**Protein changes in a third monensin-resistant Staphylococcus aureus USA300 JE2 mutant relative to the susceptible parent strain (rows 1–162 of 651)**

Monensin, an ionophore given to farm animals, interferes with bacterial ion balance and can select resistant S. aureus. This mutant of USA300 JE2 was isolated on monensin agar, and its whole-cell proteome was measured against the susceptible parent after growth in Mueller-Hinton broth. Resistance in this collection was associated with de-repression of de novo purine synthesis.

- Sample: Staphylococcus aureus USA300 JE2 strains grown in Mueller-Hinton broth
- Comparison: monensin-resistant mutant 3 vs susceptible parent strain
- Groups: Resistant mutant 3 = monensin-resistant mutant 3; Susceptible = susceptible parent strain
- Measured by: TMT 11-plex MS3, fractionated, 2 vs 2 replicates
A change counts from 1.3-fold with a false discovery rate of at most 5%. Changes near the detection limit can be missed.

Of 1664 proteins tested, 288 were higher and 363 lower in “Resistant mutant 3” than in “Susceptible”.

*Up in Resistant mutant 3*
adh (Alcohol dehydrogenase) [Q2G0G1]: 5.8×, 2/2 agree; arcA (Arginine deiminase) [Q2FUX7]: 5×, 2/2 agree; pflB (Formate acetyltransferase) [Q2G1D8]: 4.7×, 2/2 agree; purA (Adenylosuccinate synthetase) [Q2G1S3]: 4.3×, 2/2 agree; tdcB (L-threonine dehydratase catabolic TdcB) [Q2FYJ3]: 4×, 2/2 agree; arcC2 (Carbamate kinase 2) [Q7X2S2]: 3.8×, 2/2 agree; SAOUHSC_01918 (Excalibur domain-containing protein) [Q2G2Y4]: 3.8×, 2/2 agree; guaC (GMP reductase) [Q2FYU4]: 3.7×, 2/2 agree; argF (Ornithine carbamoyltransferase) [Q2FZB0]: 3.5×, 2/2 agree; SAOUHSC_00294 (Na+/proline symporter) [Q2G161]: 3.4×, 2/2 agree; SAOUHSC_00246 (Drug transporter, putative) [Q2G199]: 3.2×, 2/2 agree.
SAOUHSC_02836 (N-acetyltransferase domain-containing protein) [Q2FV98]: 3×, 2/2 agree; queH (Epoxyqueuosine reductase QueH) [Q2FV28]: 3×, 2/2 agree; SAOUHSC_00039 (tRNA-dihydrouridine synthase) [Q2G1R3]: 2.9×, 2/2 agree; SAOUHSC_00113 (Aldehyde-alcohol dehydrogenase) [Q2G1K9]: 2.9×, 2/2 agree; pflA (Pyruvate formate-lyase-activating enzyme) [Q2G1D7]: 2.9×, 2/2 agree; SAOUHSC_03041 (Uncharacterized protein) [Q2FUR2]: 2.8×, 2/2 agree; SAOUHSC_02820 (ABC transporter domain-containing protein) [Q2FVB4]: 2.8×, 2/2 agree; ald2 (Alanine dehydrogenase 2) [Q2FXL7]: 2.8×, 2/2 agree; SAOUHSC_02839 (L-serine dehydratase) [Q2FV95]: 2.6×, 2/2 agree; psuG (Pseudouridine-5'-phosphate glycosidase) [Q2G163]: 2.5×, 2/2 agree; SAOUHSC_00838 (DUF1963 domain-containing protein) [Q2FZZ6]: 2.5×, 2/2 agree.
purH (Bifunctional purine biosynthesis protein PurH) [Q2FZI6]: 2.5×, 2/2 agree; SAOUHSC_01825 (Aminotran_5 domain-containing protein) [Q2FXL0]: 2.4×, 2/2 agree; purF (Amidophosphoribosyltransferase) [Q2FZI9]: 2.4×, 2/2 agree; purL (Phosphoribosylformylglycinamidine synthase subunit PurL) [Q2FZJ0]: 2.4×, 2/2 agree; purS (Phosphoribosylformylglycinamidine synthase subunit PurS) [Q2FZJ2]: 2.4×, 2/2 agree; purN (Phosphoribosylglycinamide formyltransferase) [Q2FZI7]: 2.4×, 2/2 agree; purQ (Phosphoribosylformylglycinamidine synthase subunit PurQ) [Q2FZJ1]: 2.4×, 2/2 agree; purE (N5-carboxyaminoimidazole ribonucleotide mutase) [Q2FZJ5]: 2.3×, 2/2 agree; pdp (Pyrimidine-nucleoside phosphorylase) [Q2FWC1]: 2.3×, 2/2 agree; SAOUHSC_02840 (L-serine dehydratase) [Q2FV94]: 2.3×, 2/2 agree; SAOUHSC_00748 (ABC transporter domain-containing protein) [Q2G072]: 2.3×, 2/2 agree.
ald1 (Alanine dehydrogenase 1) [Q2FYJ2]: 2.3×, 2/2 agree; SAOUHSC_00074 (Periplasmic binding protein, putative) [Q2G1N4]: 2.3×, 2/2 agree; purK (N5-carboxyaminoimidazole ribonucleotide synthase) [Q2FZJ4]: 2.3×, 2/2 agree; SAOUHSC_00749 (Fe/B12 periplasmic-binding domain-containing protein) [Q2G071]: 2.3×, 2/2 agree; purC (Phosphoribosylaminoimidazole-succinocarboxamide synthase) [Q2FZJ3]: 2.3×, 2/2 agree; SAOUHSC_02849 (Pyruvate oxidase, putative) [Q2FV86]: 2.2×, 2/2 agree; purB (Adenylosuccinate lyase) [Q2G2S0]: 2.2×, 2/2 agree; SAOUHSC_00200 (Membrane protein, putative) [Q2G1C5]: 2.2×, 2/2 agree; nnrD (ADP-dependent (S)-NAD(P)H-hydrate dehydratase) [Q2G2P8]: 2.2×, 2/2 agree; SAOUHSC_00417 (Hydrolase_4 domain-containing protein) [Q2G0V7]: 2.1×, 2/2 agree; sarT (HTH-type transcriptional regulator SarT) [Q2G2B1]: 2.1×, 2/2 agree.
SAOUHSC_00658 (Phosphoenolpyruvate--glycerone phosphotransferase) [Q2G0E8]: 2.1×, 2/2 agree; SAOUHSC_01884 (Proline dehydrogenase) [Q2FXG3]: 2.1×, 2/2 agree; purD (Phosphoribosylamine--glycine ligase) [Q2FZI5]: 2.1×, 2/2 agree; gpmA (2,3-bisphosphoglycerate-dependent phosphoglycerate mutase) [Q2FVK8]: 2.1×, 2/2 agree; SAOUHSC_00035 (Rhodanese domain-containing protein) [Q2G1R7]: 2.1×, 2/2 agree; SAOUHSC_01979 (HTH cro/C1-type domain-containing protein) [Q2FX98]: 2.1×, 2/2 agree; isdA (Iron-regulated surface determinant protein A) [Q2FZE9]: 2.1×, 2/2 agree; pyrF (Orotidine 5'-phosphate decarboxylase) [Q2FZ71]: 2×, 2/2 agree; thiI (Probable tRNA sulfurtransferase) [Q2FXL1]: 2×, 2/2 agree; parE (DNA topoisomerase 4 subunit B) [Q2FYS5]: 2×, 2/2 agree; scdA (Iron-sulfur cluster repair protein ScdA) [P72360]: 2×, 2/2 agree.
SAOUHSC_02090 (Conserved hypothetical phage protein) [Q2FX16]: 2×, 2/2 agree; SAOUHSC_00211 (IU_nuc_hydro domain-containing protein) [Q2G217]: 2×, 2/2 agree; SAOUHSC_00345 (Cytosolic protein) [Q2G116]: 2×, 2/2 agree; SAOUHSC_02751 (Carboxylic ester hydrolase) [Q2FVG3]: 2×, 2/2 agree; rot (HTH-type transcriptional regulator rot) [Q9RFJ6]: 2×, 2/2 agree; SAOUHSC_00183 (Membrane protein, putative) [Q2G1E2]: 2×, 2/2 agree; SAOUHSC_00191 (Staphylococcal complement inhibitor) [Q2G1D4]: 2×, 2/2 agree; SAOUHSC_00973 (Uncharacterized protein) [Q2FZM7]: 2×, 2/2 agree; purM (Phosphoribosylformylglycinamidine cyclo-ligase) [Q2FZI8]: 2×, 2/2 agree; sodM (Superoxide dismutase [Mn/Fe] 2) [Q2G261]: 2×, 2/2 agree; bioA (Adenosylmethionine-8-amino-7-oxononanoate aminotransferase) [Q2FVJ6]: 2×, 2/2 agree.
trhO (tRNA uridine(34) hydroxylase) [Q2FUS7]: 2×, 2/2 agree; arcC1 (Carbamate kinase 1) [Q2FZA9]: 2×, 2/2 agree; SAOUHSC_00192 (Coagulase) [Q2G1D3]: 1.9×, 2/2 agree; SAOUHSC_01794 (Glyceraldehyde-3-phosphate dehydrogenase) [Q2FXP2]: 1.9×, 2/2 agree; SAOUHSC_00490 (7,8-dihydroneopterin aldolase) [Q2G0Q6]: 1.9×, 2/2 agree; msrB (Peptide methionine sulfoxide reductase MsrB) [P0A088]: 1.9×, 2/2 agree; SAOUHSC_00284 (5'-nucleotidase, lipoprotein e(P4) family) [Q2G170]: 1.9×, 2/2 agree; ptsG (PTS system glucose-specific EIICBA component) [Q2G1G8]: 1.9×, 2/2 agree; SAOUHSC_02681 (Nitrate reductase (quinone)) [Q2FVM1]: 1.9×, 2/2 agree; isdI (Heme oxygenase (staphylobilin-producing) 2) [Q2G1J2]: 1.9×, 2/2 agree; sarR (HTH-type transcriptional regulator SarR) [Q9F0R1]: 1.9×, 2/2 agree.
SAOUHSC_00972 (Uncharacterized protein) [Q2FZM8]: 1.9×, 2/2 agree; hutU (Urocanate hydratase) [Q2FVT5]: 1.9×, 2/2 agree; ssaA2 (Staphylococcal secretory antigen ssaA2) [Q2G2J2]: 1.9×, 2/2 agree; rocA (1-pyrroline-5-carboxylate dehydrogenase) [Q2FV67]: 1.8×, 2/2 agree.

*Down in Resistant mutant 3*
SAOUHSC_00126 (Capsular polysaccharide biosynthesis protein Cap8M) [Q2G1J6]: 8.2×, 2/2 agree; SAOUHSC_00128 (Cap5O protein/UDP-N-acetyl-D-mannosaminuronic acid dehydrogenase) [Q2G1J4]: 8.2×, 2/2 agree; SAOUHSC_00961 (Competence protein ComK) [Q2FZN9]: 7.9×, 2/2 agree; SAOUHSC_00119 (Capsular polysaccharide synthesis enzyme Cap8F) [Q2G1K3]: 7.9×, 2/2 agree; SAOUHSC_00116 (Tyrosine-protein phosphatase) [Q2G1K6]: 7.8×, 2/2 agree; SAOUHSC_00115 (Non-specific protein-tyrosine kinase) [Q2G1K7]: 7.1×, 2/2 agree; SAOUHSC_02812 (DUF2188 domain-containing protein) [Q2G2L6]: 6×, 2/2 agree; SAOUHSC_00114 (Capsular polysaccharide biosynthesis protein, putative) [Q2G1K8]: 6×, 2/2 agree; ureC (Urease subunit alpha) [Q2G2K5]: 5.6×, 2/2 agree; SAOUHSC_01366 (Anthranilate synthase component I) [Q2FYR9]: 5.4×, 2/2 agree; SAOUHSC_00121 (Capsular polysaccharide synthesis enzyme O-acetyl transferase Cap5H, putative) [Q2G1K1]: 5.3×, 2/2 agree; SAOUHSC_00129 (UDP-N-acetylglucosamine 2-epimerase) [Q2G1J3]: 5×, 2/2 agree; SAOUHSC_00120 (UDP-N-acetylglucosamine 2-epimerase) [Q2G1K2]: 5×, 2/2 agree; trpC (Indole-3-glycerol phosphate synthase) [Q2FYR6]: 5×, 2/2 agree; SAOUHSC_00118 (Capsular polysaccharide biosynthesis protein Cap5E, putative) [Q2G1K4]: 4.8×, 2/2 agree; SAOUHSC_00197 (Glutaryl-CoA dehydrogenase) [Q2G1C8]: 4.6×, 2/2 agree; SAOUHSC_00125 (Cap5L protein/glycosyltransferase, putative) [Q2G1J7]: 4.4×, 2/2 agree; hisD (Histidinol dehydrogenase) [Q2FUT8]: 4.2×, 2/2 agree; kdpB (Potassium-transporting ATPase ATP-binding subunit) [Q2FWI0]: 4.1×, 2/2 agree; kdpA (Potassium-transporting ATPase potassium-binding subunit) [Q2FWH9]: 4×, 2/2 agree; asd (Aspartate-semialdehyde dehydrogenase) [Q2FYP0]: 4×, 2/2 agree; SAOUHSC_00844 (Lipoprotein) [Q2FZZ0]: 3.9×, 2/2 agree; xpt (Xanthine phosphoribosyltransferase) [Q2G0Y9]: 3.9×, 2/2 agree; kdpC (Potassium-transporting ATPase KdpC subunit) [Q2FWI1]: 3.8×, 2/2 agree; metN2 (Methionine import ATP-binding protein MetN 2) [Q2FZZ2]: 3.8×, 2/2 agree; dapA (4-hydroxy-tetrahydrodipicolinate synthase) [Q9EZ12]: 3.7×, 2/2 agree.
agrB (Accessory gene regulator protein B) [Q2FWM7]: 3.6×, 2/2 agree; SAOUHSC_00122 (Capsular polysaccharide biosynthesis protein Cap5I, putative) [Q2G1K0]: 3.6×, 2/2 agree; trpB (Tryptophan synthase beta chain) [Q2FYR4]: 3.6×, 2/2 agree; asp3 (Accessory Sec system protein Asp3) [Q2FUW5]: 3.6×, 2/2 agree; ilvC (Ketol-acid reductoisomerase (NADP(+))) [Q2FWK4]: 3.5×, 2/2 agree; SAOUHSC_00123 (Capsular polysaccharide biosynthesis protein Cap5J, putative) [Q2G1J9]: 3.5×, 2/2 agree; SAOUHSC_00195 (Acetoacetyl-CoA thiolase) [Q2G1D0]: 3.5×, 2/2 agree; metN1 (Methionine import ATP-binding protein MetN 1) [Q2G0V2]: 3.5×, 2/2 agree; ureG (Urease accessory protein UreG) [Q2G273]: 3.5×, 2/2 agree; SAOUHSC_00196 (6-phosphogluconate dehydrogenase, decarboxylating) [Q2G1C9]: 3.4×, 2/2 agree; SAOUHSC_02742 (Amino acid transporter, putative) [Q2FVH0]: 3.4×, 2/2 agree; ureB (Urease subunit beta) [Q2G2K6]: 3.4×, 2/2 agree; SAOUHSC_02744 (Amino acid ABC transporter, ATP-binding protein, putative) [Q2FVG8]: 3.4×, 2/2 agree; ureF (Urease accessory protein UreF) [Q2G2K7]: 3.3×, 2/2 agree; ureE (Urease accessory protein UreE) [Q2G2K8]: 3.3×, 2/2 agree; SAOUHSC_02282 (Acetolactate synthase) [Q2FWK6]: 3.2×, 2/2 agree; asp1 (Accessory Sec system protein Asp1) [Q2FUW3]: 3.1×, 2/2 agree; SAOUHSC_02589 (MurR/RpiR family transcriptional regulator) [Q2FVV2]: 3.1×, 2/2 agree; trpA (Tryptophan synthase alpha chain) [Q2FYR3]: 3.1×, 2/2 agree; SAOUHSC_01919 (DUF4352 domain-containing protein) [Q2G2Y3]: 3×, 2/2 agree; ilvD (Dihydroxy-acid dehydratase) [Q2FWK7]: 3×, 2/2 agree; SAOUHSC_00267 (Uncharacterized protein) [Q2G180]: 3×, 2/2 agree; SAOUHSC_01180 (Lipoprotein) [Q2G264]: 2.9×, 2/2 agree; SAOUHSC_02265 (Accessory gene regulator protein A) [Q2FWM4]: 2.9×, 2/2 agree; SAOUHSC_00127 (Cap5N protein/UDP-glucose 4-epimerase, putative) [Q2G1J5]: 2.9×, 2/2 agree; sraP (Serine-rich adhesin for platelets) [Q2FUW1]: 2.8×, 2/2 agree.
SAOUHSC_01319 (Aspartokinase) [Q2FYV5]: 2.8×, 2/2 agree; SAOUHSC_02933 (Betaine aldehyde dehydrogenase) [Q2FV10]: 2.7×, 2/2 agree; betA (Oxygen-dependent choline dehydrogenase) [Q2FV11]: 2.7×, 2/2 agree; thiM (Hydroxyethylthiazole kinase) [Q2FWG2]: 2.7×, 2/2 agree; thrB (Homoserine kinase) [Q2FYV2]: 2.6×, 2/2 agree; SAOUHSC_01768 (DNA-3-methyladenine glycosylase I) [Q2FXR7]: 2.6×, 2/2 agree; dapB (4-hydroxy-tetrahydrodipicolinate reductase) [Q9EZ11]: 2.6×, 2/2 agree; SAOUHSC_01833 (D-3-phosphoglycerate dehydrogenase) [Q2FXK1]: 2.6×, 2/2 agree; SAOUHSC_01580 (Phi PVL ORF 30-like protein) [Q2FY84]: 2.6×, 2/2 agree; clfA (Clumping factor A) [Q2G015]: 2.6×, 2/2 agree; SAOUHSC_00808 (DUF5067 domain-containing protein) [Q2G019]: 2.5×, 2/2 agree; guaB (Inosine-5'-monophosphate dehydrogenase) [Q2G0Y7]: 2.5×, 2/2 agree; SAOUHSC_00926 (Oligopeptide ABC transporter, ATP-binding protein, putative) [Q2FZR4]: 2.5×, 2/2 agree; SAOUHSC_00924 (ABC transmembrane type-1 domain-containing protein) [Q2FZR6]: 2.5×, 2/2 agree; dapH (2,3,4,5-tetrahydropyridine-2,6-dicarboxylate N-acetyltransferase) [Q2FYN7]: 2.5×, 2/2 agree; SAOUHSC_01584 (Uncharacterized protein) [Q2FY81]: 2.4×, 2/2 agree; SAOUHSC_01320 (Homoserine dehydrogenase) [Q2FYV4]: 2.4×, 2/2 agree; SAOUHSC_00426 (Lipoprotein) [Q2G0V0]: 2.3×, 2/2 agree; SAOUHSC_01321 (Threonine synthase) [Q2FYV3]: 2.3×, 2/2 agree; SAOUHSC_02390 (Lytic regulatory protein, putative) [Q2FWA8]: 2.3×, 2/2 agree; SAOUHSC_02662 (PTS system sucrose-specific IIBC component) [Q2FVP0]: 2.3×, 2/2 agree; leuA (2-isopropylmalate synthase) [Q2FWK3]: 2.3×, 2/2 agree; SAOUHSC_02154 (ABC transporter, ATP-binding protein, putative) [Q2FWW7]: 2.3×, 2/2 agree; SAOUHSC_00927 (Oligopeptide ABC transporter, substrate-binding protein, putative) [Q2FZR3]: 2.2×, 2/2 agree; essB (Type VII secretion system protein EssB) [Q2G185]: 2.2×, 2/2 agree; SAOUHSC_01051 (DUF4064 domain-containing protein) [Q2G2G5]: 2.2×, 2/2 agree.
nikD (Nickel import system ATP-binding protein NikD) [Q2FYQ7]: 2.2×, 2/2 agree; SAOUHSC_00893 (FMN oxidoreductase, putative) [Q2FZU7]: 2.2×, 2/2 agree; esxB (Type VII secretion system extracellular protein B) [Q2G182]: 2.2×, 2/2 agree.

Enzymes of capsular polysaccharide synthesis fall about four- to eightfold. The KdpABC potassium transporter and the quorum-sensing protein AgrB also decline. The arginine deiminase pathway (ArcA, ArgF, ArcC2) and fermentative enzymes such as alcohol dehydrogenase and formate acetyltransferase rise, while purine synthesis enzymes increase more modestly and PurR is slightly lower.